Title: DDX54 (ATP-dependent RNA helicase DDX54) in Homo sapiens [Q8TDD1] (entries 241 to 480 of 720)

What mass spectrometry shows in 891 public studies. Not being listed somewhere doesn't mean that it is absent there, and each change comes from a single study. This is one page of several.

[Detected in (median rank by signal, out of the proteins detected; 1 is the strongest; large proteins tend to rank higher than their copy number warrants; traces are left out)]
* HBEC3-KT cells; #1700 of 4600 (1 study)
* T2 cells; #1700 of 4700 (1 study)
* KMS-34 cells; #1700 of 4700 (1 study)
* germinal vesicle oocytes; #1900 of 6000 (1 study)
* colon cancer cells; #1900 of 6100 (1 study)
* HEL92.1.7 cells; #1900 of 5800 (1 study)
* RPMI-8226 cells; #1900 of 6200 (2 studies, 1500 to 2400)
* naive T cells; #1800 of 5400 (1 study)
* TT cells; #2200 of 8100 (1 study)
* urothelial cells (Homo sapiens with BK polyomavirus); #2200 of 7500 (1 study)
* H9 embryonic stem cells; #1700 of 4600 (1 study)
* brain endothelial cells; #2300 of 8500 (1 study)
* THP-1 cells; #1900 of 5900 (13 studies, middle half 1700 to 2200)
* THP-1 cells (Homo sapiens with Semliki Forest virus); #1800 of 4900 (1 study)
* KM12SM cells; #2100 of 6700 (1 study)
* A549 cells (Homo sapiens with Severe acute respiratory syndrome coronavirus 2); #1700 of 4500 (3 studies, 1000 to 1800)
* adipose-derived stem cells; #1400 of 3100 (1 study)
* MCF7-TR cells; #1400 of 3100 (1 study)
* urothelial cells; #2200 of 7500 (1 study)
* cultured breast cell line; #2100 of 6900 (1 study)
* K562 cells; #2100 of 6900 (17 studies, middle half 1500 to 2300)
* OCI-AML5 cells; #2000 of 5900 (1 study)
* MM6 cells; #2000 of 5900 (1 study)
* JHOC-5 cells; #2100 of 6900 (2 studies, 570 to 3700)
* PNT1A cells; #1900 of 5300 (1 study)
* ChiPS4 cells; #1600 of 3900 (1 study)
* Panc 10.05 cells; #1900 of 5500 (1 study)
* SCC13 cells; #1700 of 4400 (1 study)
* A375R cells; #2000 of 5600 (1 study)
* transplanted colon organoids; #1800 of 4700 (1 study)
* CD34+ hematopoietic stem/progenitor cells; #2200 of 7000 (1 study)
* EOL-1 cells; #2000 of 5900 (1 study)
* Huh7 cells (Homo sapiens with SARS coronavirus); #2100 of 6500 (1 study)
* NCH82 cells; #1300 of 2600 (1 study)
* MRC-5 cells (Homo sapiens with Simian adenovirus Y25 with Severe acute respiratory syndrome coronavirus 2); #2000 of 5900 (1 study)
* renal proximal tubular epithelial cells; #2300 of 7500 (1 study)
* osteoblasts; #2200 of 7100 (1 study)
* hTERT RPE-1 cells; #2300 of 7800 (2 studies, 1200 to 3400)
* renal proximal tubular epithelial cells (Homo sapiens with BK polyomavirus); #2300 of 7500 (1 study)
* SCC-25 cells; #1500 of 3300 (1 study)
* Kasumi-1 cells; #1900 of 5000 (2 studies, 1400 to 2400)
* 2-cell embryo; #2100 of 6100 (1 study)
* MM.1S cells; #2200 of 6800 (5 studies, 2100 to 4200)
* HPB-ALL cells; #1500 of 3200 (1 study)
* LS174T cells; #1800 of 4700 (2 studies, 1600 to 2100)
* pericytes; #2200 of 6500 (1 study)
* H4 cells; #1900 of 5100 (1 study)
* T cells; #1800 of 4400 (5 studies, 1500 to 2700)
* SH-SY5Y cells; #2300 of 7500 (11 studies, middle half 2000 to 2900)
* A431/CCKBR cells; #1600 of 3500 (1 study)
* U937 cells; #2100 of 5800 (5 studies, 1200 to 2700)
* AC16 cells (Homo sapiens with Severe acute respiratory syndrome coronavirus 2); #1800 of 4400 (1 study)
* T24 cells; #2100 of 5700 (3 studies, 1300 to 2900)
* HEL cells; #2000 of 5500 (1 study)
* aortic endothelial cells; #2600 of 8600 (1 study)
* NCI-H2030 cells; #2200 of 6500 (2 studies)
* PL-21 cells; #2100 of 5700 (1 study)
* Ramos cells; #1900 of 4500 (5 studies, 1200 to 2700)
* H1944 cells; #1400 of 2700 (1 study)
* HepAD38 cells; #1800 of 4400 (1 study)
* pancreatic stellate cells; #1800 of 4200 (1 study)
* lung endothelial cells; #2600 of 8500 (1 study)
* MOLT-16 cells; #1600 of 3400 (1 study)
* iPSC-derived macrophages; #2700 of 9100 (1 study)
* kidney endothelial cells; #2600 of 8500 (1 study)
* urothelial tumor cells; #1700 of 3700 (1 study)
* melanoma; #2400 of 7400 (2 studies, 1800 to 3000)
* patient-derived tumoroids; #2300 of 6600 (1 study)
* BT-474 cells; #2200 of 5800 (4 studies, 1000 to 2400)
* HT-1080 cells; #1900 of 4600 (4 studies, 1200 to 3100)
* B cells; #2000 of 4900 (2 studies, 1800 to 2100)
* skin tumor; #2300 of 6500 (1 study)
* neural progenitor cells; #2400 of 7300 (3 studies, 1400 to 2700)
* BT-549 cells; #2200 of 5900 (4 studies, 2000 to 2300)
* iPSC-derived neurons; #2500 of 7500 (4 studies, 1500 to 4300)
* epidermal keratinocytes; #1700 of 3400 (2 studies, 1400 to 1900)
* skeletal muscle fibers; #1500 of 2800 (2 studies, 820 to 2200)
* Merkel cell carcinoma xenograft tumor (Homo sapiens with Mus musculus); #3000 of 11000 (1 study)
* HFFF2 cells (Homo sapiens with Human betaherpesvirus 5); #2400 of 6800 (1 study)
* tumor; #2300 of 6200 (1 study)
* skin; #2100 of 5200 (3 studies, 760 to 2700)
* HPAF-II cells; #2000 of 4900 (1 study)
* P12-ICHIKAWA cells; #1700 of 3300 (1 study)
* keratinocytes; #1900 of 4400 (2 studies, 1500 to 2300)
* EBC-1 cells; #2500 of 7100 (1 study)
* SNU-387 cells; #2300 of 6300 (2 studies, 990 to 3700)
* hepatic stellate cells; #2400 of 6400 (1 study)
* peripheral blood AML blasts; #2200 of 5500 (1 study)
* HFFF-TERT fibroblasts (Homo sapiens with Human betaherpesvirus 5); #2500 of 7000 (2 studies, 2400 to 2600)
* Panc-1 cells; #2400 of 6600 (5 studies, 1500 to 3100)
* A1847 cells; #2000 of 4400 (1 study)
* SNU-423 cells; #2400 of 6600 (1 study)
* Mono-Mac-6 cells; #2300 of 6000 (1 study)
* WM-266-4 cells; #1500 of 2500 (1 study)
* SK-N-BE(2)-C cells; #2100 of 4700 (1 study)
* LP-1 cells; #2700 of 8100 (1 study)
* CD8+ CAR-T cells; #2400 of 6400 (1 study)
* HLE-B3 cells; #2000 of 4600 (1 study)
* AsPC-1 cells; #2200 of 5300 (2 studies, 2100 to 2300)
* OCI-AML2 cells; #2200 of 5200 (2 studies, 1700 to 2700)
* HFF-1 cells (Homo sapiens with Human betaherpesvirus 5); #2200 of 5100 (1 study)
* T-ALL cells; #1400 of 2100 (1 study)
* CuFi-5 cells; #1800 of 3700 (1 study)
* acute myeloid leukemia cells; #2000 of 4300 (1 study)
* 2102Ep cells; #1700 of 3200 (1 study)
* NUGC cells; #1400 of 2200 (1 study)
* granulosa cells; #2300 of 5700 (1 study)
* mobilized peripheral blood CD34+ cells; #2800 of 8300 (1 study)
* OMM2.5 cells; #1800 of 3400 (1 study)
* OPM-2 cells; #2800 of 8100 (1 study)
* liver endothelial cells; #2800 of 8400 (1 study)
* pericytes (Homo sapiens with Severe acute respiratory syndrome coronavirus 2); #2500 of 6500 (1 study)
* C-28/I2 cells; #1900 of 3800 (1 study)
* cardiac endothelial cells; #2900 of 8400 (1 study)
* IMR-90 cells; #2700 of 7500 (1 study)
* NCI-H1975 cells; #2300 of 5500 (2 studies, 1800 to 2800)
* MEG-01 cells; #2700 of 7300 (2 studies, 2100 to 3200)
* pericytes (Homo sapiens with Human immunodeficiency virus 1 with Severe acute respiratory syndrome coronavirus 2); #2500 of 6500 (1 study)
* luminal progenitor cells; #2400 of 5800 (1 study)
* MRC-5 cells; #2200 of 4700 (2 studies, 2000 to 2300)
* HFF-1 cells; #2700 of 7200 (2 studies, 2000 to 3400)
* SK-N-BE(2) cells; #2600 of 6600 (2 studies, 1400 to 3700)
* dermal fibroblasts; #2500 of 6400 (3 studies, 1900 to 5400)
* EA.hy926 cells; #2800 of 7900 (2 studies, 2100 to 3500)
* soleus muscle; #2400 of 5800 (1 study)
* H1299 cells; #2400 of 5900 (2 studies, 2400 to 2500)
* RPTEC/TERT1 cells; #2000 of 4000 (1 study)
* CD8+ T cells; #1600 of 2600 (1 study)
* blood outgrowth endothelial cells; #2900 of 8300 (1 study)
* SK-MEL-239 cells; #2200 of 4700 (1 study)
* fibroblasts (Homo sapiens with human cytomegalovirus); #2600 of 6600 (1 study)
* RPE1 cells; #2100 of 4200 (2 studies, 1900 to 2200)
* CD3+ T cells; #1800 of 3100 (1 study)
* limbal epithelial stem cells; #2100 of 4100 (1 study)
* cholangiocytes; #2800 of 7500 (1 study)
* iPSC-derived midbrain progenitor cells; #2600 of 6700 (1 study)
* exocrine pancreas; #2700 of 6700 (1 study)
* enteroids; #2600 of 6300 (1 study)
* endothelial colony forming cells; #3000 of 8300 (1 study)
* SCaBER cells; #2400 of 5400 (1 study)
* peripheral blood leukemia cells; #2500 of 5600 (3 studies, 2100 to 2600)
* HUVEC; #2600 of 6500 (5 studies, 2200 to 3300)
* SUP-T1 cells; #1800 of 3100 (1 study)
* iPSC-derived cardiomyocytes; #2600 of 6100 (4 studies, 1700 to 4000)
* lung tumor; #2700 of 6800 (2 studies, 2200 to 3200)
* memory T cells; #2500 of 5500 (1 study)
* ACH-3P cells; #1700 of 2600 (1 study)
* PC-3 and PC-3M cells; #1700 of 2600 (1 study)
* MOLM-13 cells; #2300 of 4800 (4 studies, 1400 to 2700)
* medulloblastoma; #3000 of 8200 (1 study)
* neural stem cells; #3000 of 8400 (2 studies, 1600 to 4500)
* ovarian carcinoma; #2200 of 4400 (1 study)
* OCI-AML3 cells; #2400 of 5100 (2 studies, 2200 to 2600)
* SiHa cells (Homo sapiens with Human papillomavirus type 16); #2100 of 3900 (1 study)
* OVCAR-8 cells; #2700 of 6300 (2 studies, 1800 to 3600)
* medulloblastoma tumor; #3100 of 8300 (1 study)
* induced neurons; #2900 of 7600 (3 studies, 2300 to 3800)
* N/TERT keratinocytes; #2300 of 4700 (1 study)
* iPSC-derived cardiomyocyte differentiation culture; #2200 of 4400 (1 study)
* lymphoma cell lines; #3200 of 9100 (1 study)
* SeAx cells; #2000 of 3500 (1 study)
* HPDE cells; #1700 of 2500 (1 study)
* skin fibroblasts; #2400 of 5000 (4 studies, 2100 to 3100)
* MOLT-4 cells; #2500 of 5600 (2 studies, 2500 to 2600)
* iPSC-derived retinal pigment epithelium; #3000 of 7600 (1 study)
* CHLA-266 cells; #1800 of 2700 (1 study)
* Ishikawa cells; #2800 of 6800 (1 study)
* hepatocytes; #2500 of 5200 (2 studies)
* SQ20B cells; #2000 of 3200 (1 study)
* NB1 cells; #3200 of 8300 (2 studies, 2800 to 3500)
* SKM-1 cells; #2700 of 6000 (1 study)
* intrahepatic cholangiocarcinoma cell lines; #1800 of 2700 (1 study)
* telencephalic organoids; #2700 of 5900 (1 study)
* DAOY cells; #2700 of 5900 (2 studies, 2500 to 3000)
* pancreas; #2600 of 5400 (2 studies, 2200 to 3000)
* bone marrow stromal stem cells; #2100 of 3700 (1 study)
* metastatic pancreatic ductal adenocarcinoma tumor; #3000 of 7000 (1 study)
* epidermis; #1800 of 2600 (1 study)
* umbilical vein endothelial cells; #2700 of 5600 (4 studies, 1900 to 2900)
* naive pluripotent stem cells; #2300 of 4300 (1 study)
* lentoid bodies; #3300 of 8700 (1 study)
* SET-2 cells; #2700 of 5900 (1 study)
* MV4-11 cells; #3000 of 7000 (4 studies, 2100 to 3400)
* THP-1 cells (Homo sapiens with Mycobacterium marinum); #2000 of 3100 (1 study)
* AC16 cells; #2900 of 6500 (2 studies, 2200 to 3600)
* leukemic stem/progenitor cells; #3200 of 7800 (1 study)
* HSB-2 cells; #2100 of 3300 (1 study)
* QH cells; #2200 of 3500 (1 study)
* trophectoderm stem cells; #2000 of 3000 (1 study)
* PEER cells; #2100 of 3400 (1 study)
* breast tumor; #2500 of 4700 (4 studies, 2100 to 3600)
* U251 cells; #3000 of 6500 (2 studies)
* THP-1 macrophages; #2800 of 5500 (6 studies, 2100 to 3700)
* AML blasts; #2900 of 5800 (2 studies, 2700 to 3000)
* stem cell-derived islets; #2600 of 4700 (1 study)
* AML cells; #2900 of 5800 (4 studies, 2300 to 3400)
* retinal pigment epithelium; #3200 of 7100 (1 study)
* monocyte-derived macrophages; #3000 of 6200 (2 studies, 2200 to 3800)
* iPSC-derived myoblasts; #2900 of 5700 (1 study)
* CCRF-CEM cells; #2300 of 3600 (1 study)
* HFF-1 cells (Homo sapiens with Monkeypox virus); #2100 of 3000 (1 study)
* pancreatic tumor; #3500 of 8200 (2 studies, 2700 to 4200)
* AMO-1 cells; #2400 of 3900 (2 studies, 1200 to 3700)
* astrocytes (Homo sapiens with Human immunodeficiency virus 1 with Severe acute respiratory syndrome coronavirus 2); #2900 of 5600 (1 study)
* activated CD4+ T cells; #2300 of 3400 (1 study)
* ovarian tumor; #3300 of 7300 (3 studies, 1900 to 3800)
* pancreatic neuroendocrine neoplasm; #3200 of 7000 (1 study)
* U1 cells (Homo sapiens with Human immunodeficiency virus 1); #3100 of 6400 (1 study)
* regulatory T cells; #2200 of 3100 (1 study)
* NCI-H292 cells; #3000 of 6000 (1 study)
* Hep3B2.1-7 cells; #3200 of 6600 (1 study)
* LGG275 astrocytoma cells; #2800 of 5300 (1 study)
* lung; #3400 of 7300 (4 studies, 3200 to 5500)
* organotypic epidermis; #3200 of 6700 (1 study)
* peripheral blood mononuclear cells; #3100 of 6300 (3 studies, 2700 to 4300)
* cancer-associated fibroblasts; #3200 of 6700 (2 studies, 3200 to 3300)
* astrocytes (Homo sapiens with Severe acute respiratory syndrome coronavirus 2); #2900 of 5600 (1 study)
* pancreatic islets; #3000 of 5800 (2 studies, 2200 to 3800)
* astrocytes; #3000 of 5600 (1 study)
* EGI-1 cells; #3000 of 5800 (1 study)
* induced regulatory T cells; #2400 of 3500 (1 study)
* SCC61 cells; #2300 of 3300 (1 study)
* aortic smooth muscle cells; #2900 of 5300 (1 study)
* HK-2 cells; #2700 of 4600 (2 studies, 2400 to 3100)
* esophagus; #3100 of 5900 (2 studies, 2400 to 3900)
* BxPC-3 cells; #2300 of 3400 (2 studies, 2300 to 2400)
* 143B cells; #2700 of 4500 (1 study)
* Purkinje cells; #2400 of 3400 (1 study)
* HK-2 cells (Homo sapiens with Severe acute respiratory syndrome coronavirus 2); #2700 of 4300 (1 study)
* colorectal tumor; #3600 of 8000 (2 studies, 2400 to 4900)
* colon goblet cells; #3300 of 6800 (1 study)
* bronchial epithelial cells; #2800 of 4600 (2 studies, 2000 to 3600)
* iPSC-derived astrocytes (Homo sapiens with JC polyomavirus); #3600 of 7600 (1 study)
* bone marrow mesenchymal stromal cells; #3200 of 5800 (1 study)
* intestinal organoid monolayers (Homo sapiens with microbial community); #3300 of 6300 (1 study)
* Huh7 xenograft tumor (Homo sapiens with Mus musculus); #2700 of 4400 (1 study)
* THP-1 macrophages (Homo sapiens with Vaccinia virus); #3500 of 7200 (1 study)
* iPSC-derived neuronal cells; #3600 of 7600 (1 study)
* OKF6/TERT1 cells; #2700 of 4100 (1 study)
* HPAC cells; #3300 of 6100 (1 study)